SLC25A37, Mitoferrin-1 in Homo sapiens

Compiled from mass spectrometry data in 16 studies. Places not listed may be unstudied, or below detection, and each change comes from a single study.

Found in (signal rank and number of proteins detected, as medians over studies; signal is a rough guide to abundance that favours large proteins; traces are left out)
- bone marrow reticulocytes: rank 660 of 1700 (1 study)
- NT2-D1 cells: rank 1500 of 4800 (1 study)
- sperm: rank 2600 of 6800 (2 studies, 2500 to 2700)
- SK-N-BE(2) cells: rank 3200 of 7600 (1 study)
- pelvis bone marrow: rank 3000 of 5500 (1 study)
- vertebra bone marrow: rank 3100 of 5400 (1 study)
- MEG-01 cells: rank 3700 of 7300 (2 studies, 2400 to 5100)
- pelvis: rank 3300 of 5400 (1 study)
- DKFZ-BT40 cells: rank 3600 of 5600 (1 study)
- BT-549 cells: rank 4500 of 7500 (1 study)
- vertebra: rank 4000 of 5700 (1 study)
- MCF-7 cells: rank 4700 of 7400 (1 study)
- HEK293 cells: rank 6200 of 11000 (1 study)

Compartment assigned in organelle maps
- mitochondrion: NCI-H1568 cells, NCI-H727 cells

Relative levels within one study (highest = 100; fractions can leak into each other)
- bone marrow reticulocytes 100
- fractions of MDA-MB-231 cells: motile vesicles 100, blebbisomes 60, large extracellular vesicles 37

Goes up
- late basophilic stage vs proerythroblast/early basophilic stage [FACS-sorted erythroid cells from in vitro differentiation of human CD34+ hematopoietic stem and progenitor cells]: 2.2× (n=4)
- polychromatophilic stage vs late basophilic stage [FACS-sorted erythroid cells from in vitro differentiation of human CD34+ hematopoietic stem and progenitor cells]: 2.2× (n=4)
- orthochromatic stage vs polychromatophilic stage [FACS-sorted erythroid cells from in vitro differentiation of human CD34+ hematopoietic stem and progenitor cells]: 1.9× (n=4)

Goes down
- iPSC 201B7 vs parental dermal fibroblasts [human induced pluripotent stem cells 201B7 vs human dermal fibroblasts HDF1388 in culture]: 18× (n=3)
- RMC-7977 (168 h) vs DMSO [human PANC-1 pancreatic cancer cells]: 3.6× (n=3)

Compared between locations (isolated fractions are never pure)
- MoVes vs small EVs [extracellular vesicles from human MDA-MB-231 breast cancer cells]: quantified only in MoVes (n=3)
- skull vs vertebra [Homo sapiens]: 1.8× higher (n=15)